NCU06429 (Alpha-actinin), Neurospora crassa [Q7RYY6]

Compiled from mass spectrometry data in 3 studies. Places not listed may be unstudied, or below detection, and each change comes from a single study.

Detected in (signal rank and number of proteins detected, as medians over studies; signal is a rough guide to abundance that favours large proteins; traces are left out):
  mycelium | no. 1500 of 3600 (1 study)
  cultured cells | no. 1500 of 3200 (2 studies)
  conidia | no. 2000 of 3600 (1 study)